## Mrps18a Large ribosomal subunit protein mL66, Mus musculus [Q99N85]

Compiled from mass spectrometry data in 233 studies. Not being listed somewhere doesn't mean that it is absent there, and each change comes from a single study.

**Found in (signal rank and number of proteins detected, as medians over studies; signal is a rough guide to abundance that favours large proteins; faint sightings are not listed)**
• intestinal epithelial cells; #1200 of 7300 (1 study)
• small intestine epithelium; #1400 of 4900 (1 study)
• small intestine; #1600 of 6900 (1 study)
• cancer-associated fibroblasts; #1600 of 5500 (1 study)
• cardiomyocytes; #2000 of 5800 (2 studies, 1800 to 2200)
• heart; #1900 of 4800 (13 studies, middle half 1400 to 2000)
• right ventricle; #1900 of 4900 (3 studies, 1600 to 2200)
• immortalized bone marrow-derived macrophages; #2100 of 5700 (2 studies, 2100 to 2200)
• left ventricle; #2000 of 4900 (4 studies, 1600 to 2200)
• kidney tubules; #2300 of 6100 (2 studies, 2100 to 2400)
• heart left ventricle; #1700 of 3500 (2 studies, 1600 to 1900)
• E0771 cells; #2300 of 6000 (1 study)
• GT1-7 cells; #1900 of 4200 (1 study)
• muscle stem cells; #2500 of 6900 (1 study)
• pluripotent stem cells; #2600 of 7000 (1 study)
• colon; #2900 of 8800 (3 studies, 260 to 6000)
• right atrium; #2300 of 5500 (2 studies, 2000 to 2700)
• adipose tissue; #2500 of 6500 (1 study)
• C2C12 myotubes; #2400 of 5300 (2 studies, 760 to 4000)
• left atrium; #2400 of 5300 (2 studies, 1900 to 2800)
• brown adipose tissue; #2400 of 5300 (7 studies, 1700 to 4300)
• primary myoblasts; #2400 of 5000 (2 studies, 2300 to 2500)
• J774A.1 cells; #2700 of 5900 (1 study)
• IMG microglial cells; #3000 of 7700 (2 studies, 2600 to 3400)
• intestinal organoids; #2600 of 5300 (2 studies)
• osteoclasts; #2100 of 3500 (1 study)
• hepatoma cells; #3300 of 8600 (1 study)
• glomerulus; #3100 of 7400 (2 studies, 3000 to 3300)
• soleus muscle; #2600 of 5000 (3 studies, 2400 to 2900)
• BV-2 cells; #2900 of 6200 (3 studies, 2400 to 3600)
• Neuro-2a cells; #3100 of 6900 (3 studies, 1700 to 3500)
• kidney; #3000 of 6700 (9 studies, middle half 2800 to 3400)
• kidney medullary cells; #2400 of 4200 (1 study)
• neural stem cells; #3000 of 6500 (2 studies, 2500 to 3600)
• cardiac outflow tract; #3000 of 6200 (1 study)
• colon epithelial cells; #3100 of 6800 (3 studies, 1300 to 3900)
• skeletal muscle; #2800 of 5200 (4 studies, 1900 to 4000)
• induced regulatory T cells; #2400 of 3800 (1 study)
• gastric epithelial cells; #2600 of 4400 (1 study)
• hepatocytes; #3300 of 7100 (2 studies, 1900 to 4700)
• T cells; #3400 of 7400 (1 study)
• neuroblastoma tumor; #3600 of 8200 (2 studies, 2900 to 4400)
• γδT17 cells; #3100 of 6100 (1 study)
• liver; #3100 of 5900 (43 studies, middle half 2700 to 3500)
• pancreatic cancer cells; #3400 of 7100 (1 study)
• MEF cells; #2900 of 5100 (1 study)
• cecum; #2700 of 4200 (1 study)
• mIMCD-3 cells; #3100 of 5100 (2 studies, 2900 to 3200)
• cytotoxic T cells; #3300 of 5700 (2 studies, 3000 to 3500)
• LLC cells; #3200 of 5500 (1 study)
• hippocampal neurons; #3700 of 7300 (2 studies, 3100 to 4400)
• CD4+ T cells; #3700 of 7100 (4 studies, 3400 to 4400)
• gastrocnemius muscle; #3000 of 4700 (2 studies, 2800 to 3300)
• RAW264.7 cells; #3400 of 5700 (2 studies, 3300 to 3400)
• colon epithelium (Mus musculus with Citrobacter rodentium); #3500 of 6300 (1 study)
• CD8+ T cells; #3700 of 6900 (8 studies, middle half 3200 to 4100)
• naive CD4+ T cells; #3000 of 4500 (1 study)
• intestine; #3600 of 6200 (2 studies, 2800 to 4300)
• B16 cells; #3400 of 5600 (1 study)
• embryonic stem cells; #3300 of 5500 (14 studies, middle half 3000 to 3600)
• primary neurons; #4300 of 9200 (1 study)
• gonadal white adipocytes; #4000 of 7600 (1 study)
• stomach; #4100 of 8000 (2 studies, 3900 to 4200)
• mast cells; #3700 of 6600 (1 study)
• Hepa 1-6 cells; #4100 of 7800 (1 study)
• embryonic fibroblasts; #3900 of 6900 (10 studies, middle half 2800 to 4200)
• cortical neurons; #3700 of 6000 (3 studies, 3400 to 3800)
• fibroblasts; #3800 of 6400 (2 studies, 3200 to 4400)
• anterior presomitic mesoderm; #4200 of 7500 (1 study)
• epididymal white adipose tissue; #3300 of 4800 (1 study)
• pancreatic islets; #4400 of 8500 (2 studies, 4300 to 4600)
• NIH-3T3 cells; #4000 of 6800 (3 studies, 3800 to 4600)
• hippocampus; #4200 of 7300 (1 study)
• spleen; #4500 of 8100 (3 studies, 4300 to 5000)
• thymus; #4400 of 7900 (2 studies, 4200 to 4600)
• posterior presomitic mesoderm; #4300 of 7400 (1 study)
• brain; #4400 of 7700 (6 studies, 3900 to 5500)
• spinal cord stem cell cultures; #4500 of 7700 (1 study)
• Th2 cells; #4300 of 7100 (1 study)
• lung adenocarcinoma cells; #3800 of 5500 (1 study)
• CGR8 cells; #4000 of 6000 (1 study)
• dorsal root ganglion; #4800 of 8800 (2 studies)
• BMA3.1A7 cells; #3800 of 5500 (1 study)
• ML-1 cells; #4300 of 7100 (1 study)
• somites; #4500 of 7500 (1 study)
• bone marrow inflammatory monocytes; #4300 of 6700 (1 study)
• proximal colon; #4000 of 5900 (1 study)
• Ba/F3 cells; #4000 of 5700 (1 study)
• thalamus; #5000 of 8800 (1 study)
• diaphragm; #4200 of 6100 (1 study)
• MH22a cells; #4300 of 6300 (1 study)
• blood progenitor cells; #4900 of 8300 (1 study)
• striatum; #4800 of 7800 (3 studies, 3300 to 5100)
• testis; #5100 of 8400 (3 studies, 4800 to 6300)
• lymph node T cells; #4600 of 7000 (1 study)
• pancreas; #4900 of 7900 (1 study)
• cultured microglia; #4700 of 7000 (1 study)
• ovary; #5000 of 7900 (1 study)
• MIN6 cells; #5200 of 8300 (1 study)
• bone marrow-derived macrophages; #5200 of 7800 (1 study)

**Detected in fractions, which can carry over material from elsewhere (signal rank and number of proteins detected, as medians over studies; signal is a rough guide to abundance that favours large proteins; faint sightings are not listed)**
• brown adipocytes, mitochondria; #600 of 3200 (1 study)
• hepatic stellate cells, membranes; #1000 of 3900 (1 study)
• small intestinal epithelial cells, membranes; #1400 of 6400 (1 study)
• mesothelial cells, membranes; #1400 of 6000 (1 study)
• heart left ventricle, soluble fraction; #1400 of 5500 (1 study)
• bone marrow, membranes; #2500 of 8900 (1 study)

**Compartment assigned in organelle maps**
• mitochondrion; liver, E14TG2a cells, RAW264.7 cells

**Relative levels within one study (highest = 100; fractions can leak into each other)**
• BV-2 cells 100, cultured microglia 12, microglia 5
• fractions of 4T1 cells: motile vesicles 100, blebbisomes 21, 2800 g pellet 15, large extracellular vesicles 5

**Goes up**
• primary B cells from mouse lymph nodes, activated in culture | LPS + IL-4 stimulation vs naive | 5.6-fold (n=3)
• primary B cells from mouse lymph nodes | activated vs naive | 4-fold (n=3)
• CD19+ B cells sorted from lymph nodes of adult C57BL/6 mice | LPS and IL-4 (24 h) vs naive | 2.1-fold (n=3)
• B cells purified from lymph nodes of adult C57BL/6 mice | anti-CD40 (40 h) vs naive | 1.5-fold (n=3)
• B cells purified from lymph nodes of adult C57BL/6 mice | anti-CD40 + IL-4 (40 h) vs naive | 2.5-fold (n=3)
• B cells purified from lymph nodes of adult C57BL/6 mice | anti-IgM (40 h) vs naive | 2.1-fold (n=3)
• B cells purified from lymph nodes of adult C57BL/6 mice | anti-IgM + anti-CD40 (40 h) vs naive | 2.4-fold (n=3); this study has 2 more such comparisons
• decellularized extracellular matrix of colon from mice | DSS colitis day 80 vs healthy | 2.4-fold (n=5)
• mouse embryonic fibroblasts and early iPSC colonies during reprogramming with Yamanaka factors | CYLD-deficient vs wild-type, day 4 of reprogramming | 1.6-fold (n=3)
• gastrocnemius muscle of adult male mice | COX10 knockout vs wild type | 4.2-fold (n=3)
• kidney of C57BL/6J mice | 4 weeks vs 1 week of age | 1.6-fold (n=10)
• isolated glomeruli of mice | anti-THSD7A IgG vs control IgG, in wild-type mice | 1.6-fold (n=7)
• liver of mice | liver-specific Lonp1 knockout vs wild type | 3-fold (n=3)
• subcutaneous white adipose tissue of male C57BL/6J mice | cold (5 °C) vs thermoneutral (30 °C), 3 weeks | 3.7-fold (n=5)

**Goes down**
• primary B cells from mouse lymph nodes, activated in culture | rapamycin vs no rapamycin, both with anti-IgM + anti-CD40 + IL-4 | 1.7-fold (n=3)
• interscapular brown adipose tissue of mice | high-fat diet vs normal chow diet | 1.5-fold (n=4)
• ultrapure mitochondria isolated from hearts of 17-week-old mice | Ssbp1 knockout vs control | 2.4-fold (n=5)
• Percoll-purified mitochondria from hearts of mice | Polrmt knockout vs control | quantified only in Polrmt control (n=9)
• NP-40 soluble fraction of left ventricles of 14-17 week old mice | Rbm20 P635L knock-in vs wild type | 1.3-fold (n=6)
• left ventricular heart tissue of mice with cardiomyocyte-selective Rhot1/2 deletion or controls | cardiomyocyte Rhot1/2 knockout vs control, at 4 weeks of age | 1.3-fold (n=6)
• immortalized adult-derived mouse microglial (IMG) cells | LPS (24 h) vs untreated, in wild type cells | 1.5-fold (n=3)
• mini-gut organoids grown from mouse Lgr5+ intestinal stem cells in Matrigel | differentiated enterocyte-like state (Wnt inhibition with IWP-2) vs crypt-like state (Wnt stimulation with CHIR99021) | 2-fold (n=3)
• mini-gut organoids grown in Matrigel from mouse Lgr5+ intestinal stem cells | differentiated (Wnt inhibition, IWP-2) vs crypt-like (Wnt stimulation, CHIR99021) | 2.1-fold (n=3)
• ultrapure mitochondria isolated from liver of adult male C57BL/6N mice on a chow diet | IMT vs vehicle, both on a chow diet | 9.5-fold (n=3)
• ultrapure mitochondria isolated from liver of adult male C57BL/6N mice on a high-fat diet | IMT vs vehicle, both on a high-fat diet | 12-fold (n=3)
• quiescent primary lung fibroblasts from mice, grown to confluence in culture | 450 mOsm/l medium vs 350 mOsm/l control, both at 37 °C | 1.6-fold (n=2)
• cultured primary mouse mast cells | IgE and IL-4 vs untreated | 1.9-fold (n=4)
• cultured primary mouse mast cells | IgE and IL-33 vs untreated | 1.6-fold (n=4)
• cultured primary mouse mast cells | IL-4 and IL-33 vs untreated | 1.8-fold (n=4)
• cultured primary mouse mast cells | IgE, IL-4 and IL-33 vs untreated | 2.5-fold (n=4)
• right ventricle of mice | Pkp2 conditional knockout vs control | 1.3-fold (n=5)
• skeletal muscle of C57BL/6N mice | CAG-TFAM overexpression vs control | 7.1-fold (n=4)

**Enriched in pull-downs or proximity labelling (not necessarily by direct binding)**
• RNA-bound peptides from brain cells of 12-week-old wild-type and R6/2 Huntington's disease model mice | UV cross-linked vs non-cross-linked, R6/2 model | quantified only in HD UV (n=5)
• anti-FLAG pull-downs from nuclear extracts of mouse E14 embryonic stem cells | Mta3-FLAG pull-down vs untagged control pull-down | quantified only in Mta3 bait (n=3, technical repeats)
• anti-PROX1 and control IgG chromatin pull-downs from crosslinked nuclear extracts of liver of adult C57BL/6N mice | PROX1 pull-down vs control IgG | 2.5-fold (n=4)

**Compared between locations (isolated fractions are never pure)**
• extracellular vesicles from mouse 4T1 breast cancer cells | MoVes vs small EVs | quantified only in MoVes (n=3)
• extracellular vesicles from mouse 4T1 breast cancer cells | MoVes vs large EVs | 15-fold higher (n=3)
• Mus musculus | kidney vs brain | 1.4-fold higher (n=2)
• Mus musculus | Lgr5-high cells vs Lgr5-low cells | 4.7-fold lower (n=12)
• Mus musculus nuclear extract | lung vs liver, ZT7 | quantified only in Liver ZT7 (n=3)
• Mus musculus | pDC vs cDC2 | 1.5-fold lower (n=4)